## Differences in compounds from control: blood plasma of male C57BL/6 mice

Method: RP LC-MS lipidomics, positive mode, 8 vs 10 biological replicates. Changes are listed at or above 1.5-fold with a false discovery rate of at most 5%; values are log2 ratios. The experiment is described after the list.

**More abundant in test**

| compound | log2 fold change | consistent replicates |
| --- | --- | --- |
| TG 64:16 | +3.1 | 8/8 |
| TG 62:15 | +2.9 | 8/8 |
| SM 38:4 | +2.4 | 8/8 |
| DG 44:2 | +2.4 | 8/8 |
| TG 62:14 | +2.1 | 8/8 |
| TG 64:15 | +2.0 | 8/8 |
| TG 60:14 | +2.0 | 8/8 |
| TG 60:12 | +1.9 | 8/8 |
| TG 60:13 | +1.8 | 8/8 |
| TG 58:12 | +1.7 | 8/8 |
| TG 58:11 | +1.6 | 8/8 |
| SM 36:2 | +1.5 | 8/8 |
| DG 42:4 | +1.5 | 8/8 |
| SM 38:1 | +1.4 | 8/8 |
| PC 39:6 | +1.4 | 8/8 |
| SM 36:0 | +1.4 | 8/8 |
| PC 38:7 | +1.3 | 8/8 |
| TG 58:10 | +1.3 | 8/8 |
| SM 35:2 | +1.2 | 8/8 |
| TG 60:11 | +1.2 | 8/8 |
| TG 60:10 | +1.2 | 8/8 |
| LPE 18:0 | +1.2 | 8/8 |
| SM 33:1 | +1.1 | 8/8 |
| SM 40:4 | +1.0 | 8/8 |
| SM 39:1 | +1.0 | 8/8 |
| SM 37:2 | +1.0 | 8/8 |
| TG 62:13 | +1.0 | 8/8 |
| LPE 20:4 | +1.0 | 8/8 |
| SM 38:2 | +1.0 | 8/8 |
| SM 36:1 | +0.9 | 8/8 |
| TG 62:12 | +0.9 | 8/8 |
| SM 34:2 | +0.9 | 8/8 |
| PE P-38:4 | +0.9 | 8/8 |
| SM 41:1 | +0.8 | 8/8 |
| SM 40:0 | +0.8 | 8/8 |
| PE 38:4 | +0.8 | 8/8 |
| SM 39:0 | +0.8 | 8/8 |
| CE 20:5 | +0.7 | 8/8 |
| CE 18:1 | +0.7 | 7/8 |
| SM 37:1 | +0.7 | 8/8 |
| PE P-40:5 | +0.7 | 8/8 |
| PC 42:4 | +0.7 | 8/8 |
| LPE 18:2 | +0.7 | 8/8 |
| DG 38:6 | +0.7 | 8/8 |
| SM 32:1 | +0.7 | 8/8 |
| DG 36:4 | +0.7 | 8/8 |
| LPC 18:0 | +0.6 | 8/8 |
| PC 40:9 | +0.6 | 8/8 |
| SM 44:2 | +0.6 | 7/8 |
| SM 38:0 | +0.6 | 7/8 |
| SM 41:2 | +0.6 | 8/8 |
| SM 34:1 | +0.6 | 8/8 |
| SM 40:2 | +0.6 | 8/8 |
| SM 32:2 | +0.6 | 8/8 |

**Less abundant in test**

| compound | log2 fold change | consistent replicates |
| --- | --- | --- |
| PE 34:1 | -1.8 | 8/8 |
| TG 48:2 | -1.7 | 8/8 |
| PC 32:1 | -1.6 | 8/8 |
| TG 48:3 | -1.6 | 8/8 |
| TG 58:3 | -1.5 | 8/8 |
| TG 50:4 | -1.5 | 8/8 |
| LPC 16:1 | -1.5 | 8/8 |
| TG 50:3 | -1.4 | 8/8 |
| CE 16:1 | -1.4 | 8/8 |
| TG 56:3 | -1.4 | 8/8 |
| TG 50:1 | -1.3 | 8/8 |
| TG 62:8 | -1.2 | 8/8 |
| TG 49:3 | -1.2 | 8/8 |
| TG 58:4 | -1.2 | 8/8 |
| TG 48:1 | -1.2 | 8/8 |
| TG 48:0 | -1.2 | 8/8 |
| LPE 16:1 | -1.1 | 8/8 |
| TG 51:2 | -1.1 | 8/8 |
| TG 52:6 | -1.1 | 8/8 |
| TG 46:2 | -1.1 | 8/8 |
| TG 50:5 | -1.0 | 8/8 |
| PC 36:6 | -1.0 | 8/8 |
| TG 58:6 | -1.0 | 8/8 |
| TG 58:2 | -1.0 | 7/8 |
| DG 34:3 | -1.0 | 8/8 |
| TG 49:1 | -1.0 | 8/8 |
| TG 60:7 | -1.0 | 8/8 |
| PE 36:5 | -0.9 | 8/8 |
| TG 56:2 | -0.9 | 8/8 |
| TG 53:3 | -0.9 | 8/8 |
| TG 51:1 | -0.9 | 7/8 |
| TG 51:4 | -0.9 | 8/8 |
| TG 56:4 | -0.8 | 8/8 |
| LPC 18:3 | -0.8 | 8/8 |
| TG 49:2 | -0.8 | 8/8 |
| TG 52:5 | -0.8 | 8/8 |
| TG 53:2 | -0.8 | 8/8 |
| TG 50:2 | -0.7 | 8/8 |
| PC 44:12 | -0.7 | 8/8 |
| PE 38:6 | -0.7 | 8/8 |
| LPC 18:1 | -0.6 | 8/8 |
| LPC 22:1 | -0.6 | 8/8 |

The two groups: high-fat diet vs control diet, at 24 weeks. Male C57BL/6 mice were kept on a 60% fat diet or a 10% fat control diet from 5 weeks of age until 24 weeks, when plasma was taken. Lipids were profiled by positive-mode reversed-phase LC-MS. This comparison shows the longer-term effect of high-fat feeding in a study of obesity-related peripheral neuropathy.

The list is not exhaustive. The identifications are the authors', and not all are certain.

Highly unsaturated triglycerides such as TG 64:16 and TG 62:15 are raised under high-fat feeding, along with many sphingomyelins (SM 38:4, SM 36:2, SM 38:1). Lower-carbon triglycerides in the TG 48 to TG 50 range fall, as do LPC 16:1, CE 16:1 and PC 32:1, which points to reduced palmitoleate production by de novo lipogenesis.